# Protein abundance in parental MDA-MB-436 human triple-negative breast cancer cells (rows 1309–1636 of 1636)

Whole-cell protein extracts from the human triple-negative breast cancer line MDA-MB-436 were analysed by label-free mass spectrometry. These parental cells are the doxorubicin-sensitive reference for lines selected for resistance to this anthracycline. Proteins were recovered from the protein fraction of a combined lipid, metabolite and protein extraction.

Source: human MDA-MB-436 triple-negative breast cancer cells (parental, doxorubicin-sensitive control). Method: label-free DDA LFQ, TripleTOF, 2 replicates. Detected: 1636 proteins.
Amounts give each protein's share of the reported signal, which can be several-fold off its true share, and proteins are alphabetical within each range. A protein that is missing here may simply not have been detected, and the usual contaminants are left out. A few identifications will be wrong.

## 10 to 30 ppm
- ACOT13
- ADD1
- AK6
- AKAP8
- ALDH7A1
- ARF5
- ARFGAP2
- BAD
- BAIAP2
- BLVRA
- BRD3/BRD4
- BRIX1
- BUD23
- BYSL
- C12orf57
- CAPN1
- CAPZA2
- CAVIN3
- CCDC50
- CD2BP2
- CDC73
- CDK11A/CDK11B
- CDK5
- CHAMP1
- CHERP
- CHLSN
- CHMP2B
- CHORDC1
- CIAO2B
- CIAPIN1
- CKB
- CKS2
- CLINT1
- CNPY3
- COA6
- COMMD9
- COPB1
- COPS6
- COX7C
- CPNE3
- CTNNBL1
- CTNND1
- CTSA
- CUL4A/CUL4B
- DAD1
- DCUN1D5
- DDB1
- DDOST
- DDX6
- DIAPH1
- DNAJC3
- DOHH
- EEA1
- EHD4
- ENSA
- ERC1
- ERGIC1
- EXOSC2
- EXOSC6
- FASN
- FIP1L1
- FKBP10
- FNBP1
- GBP1
- GFM1
- GLRX
- GM2A
- GNB2/GNB4
- GNG5
- GPC1
- GPKOW
- GRWD1
- GSN
- H1-10
- H1-4
- HEXIM1
- HGS
- HIBCH
- IFI30
- IL18
- IL1B
- IMPDH1
- IPO4
- IPO9
- ISOC1
- IST1
- IVD
- KCMF1
- KGD4
- KNSTRN
- KTN1
- LYSMD2
- MACF1
- MAGED2
- MAN2B1
- MAPK1/MAPK3
- MARCKSL1
- MBNL2/MBNL1/MBNL3
- ME1
- MESD
- MLLT11
- MOB4
- MPP1
- MRFAP1
- MRPL43
- MRPL49
- MRPS28
- MRPS35
- MRPS7
- MTCH2
- MTDH
- MYO1C
- MZT2A/MZT2B
- NAF1
- NAPA
- NDUFA2
- NDUFAF2
- NDUFS1
- NDUFV1
- NECAP1
- NENF
- NIFK
- NIP7
- NIPSNAP1
- NUDT1
- NUMA1/EXOC5
- OPTN
- OVCA2
- PAIP2
- PAPSS1
- PARVA/PARVB
- PFN2
- PHF5A
- PIN4
- PLPBP
- PMPCA
- PMVK
- PNO1
- PPCS
- PPIL3
- PPP1R18
- PPP2CB
- PPP2R2B/PPP2R2A/PPP2R2D/…
- PQBP1
- PRC1
- PRKACA/PRKACB
- PTK2
- PTPA
- RABL6
- RAD50
- RALB
- RBM4B/RBM4
- REXO2
- RFC4
- RNASET2
- RNF114
- RPL7L1
- RPN2
- RPS29
- RSU1
- RTF1
- RWDD4
- SAP30BP
- SCO1
- SDC4
- SEC23B
- SEPHS1
- SERF2
- SERPINB1
- SERPINB2
- SETD7
- SLAIN2
- SLC25A11
- SMARCC1/SMARCC2
- SMC1A
- SNAPIN
- SNX5
- SRPRB
- STAT3
- STX5
- TACC3
- TAF7
- TATDN1
- TIGAR
- TJP1
- TMED2
- TNPO1
- TOR1AIP1
- TPBG
- TPP2
- TRAPPC3
- TSC22D4
- TSFM
- TSR2
- TSTD1
- TTLL12
- UBA3
- UBA6
- UBE2A
- UBE2G1
- UBE2L6
- UBLCP1
- UBTF
- UCHL3
- UCK2
- UMPS
- UPF1
- VARS1
- VPS28
- VPS35
- VPS4B
- VTA1
- WARS2
- WDR12
- YAP1
- YKT6
- YRDC
- ZWINT

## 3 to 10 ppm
- ADD2
- AFG3L2
- ATP5ME
- BACC1
- BAG1
- BUD31
- C1orf198
- CARS1
- CCAR2
- CDK5RAP3
- CENPV
- CIAO1
- CKAP5
- CKMT1A
- CLPX
- COA7
- COMMD2
- COPG1
- DDX42
- DNAJA3
- DNAJC7
- DNPEP
- DYNLT1
- EXOSC4
- FHL2
- GBA1
- GID8
- GINS3
- GINS4
- GNA14/GNAQ/GNA11
- GTF2B
- HAUS8
- HMGN5
- HSF1
- HSPA14
- IFI35
- IRGQ
- KPNA3
- LSM12
- MAP1S
- MCM6
- MECP2
- MKI67
- MPST
- MTHFD1L
- NCBP1
- NCSTN
- NDRG3
- NFYB
- NIF3L1
- NOSIP
- NUP43
- NUSAP1
- OASL
- OTUD6B
- PBK
- PEPD
- PHLDA2
- POGLUT1
- PPHLN1
- PPP2R5D/PPP2R5C
- PPP4R2
- PRCP
- PREP
- RANBP3
- RAP2B/RAP2C/RAP2A
- RBM28
- RNASEH2A
- RNF181
- RPE/RPEL1
- RPL22L1
- RPRD1B
- SCARB2
- SDHB
- SEC61A1/SEC61A2
- SELENOM
- SLK
- SLTM
- SPCS3
- SRFBP1
- STX10
- TECR
- TERF2IP
- TGOLN2
- THOC7
- THYN1
- TIMM8A
- TIMM9
- TMX1
- TOM1
- TRMT1
- TRUB1
- TXLNG/TXLNGY
- UBAC1
- UBE2S
- ULBP2/RAET1L/RAET1G
- UPP1
- VPS37A
- VPS37B
- VTI1A
- YWHAZ

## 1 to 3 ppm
- ARL2
- CRMP1
- ERAP1
- GLB1
- NDUFA10
- TMEM126A
- WDR44

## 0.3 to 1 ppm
- UQCR10

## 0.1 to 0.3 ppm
- EXOSC5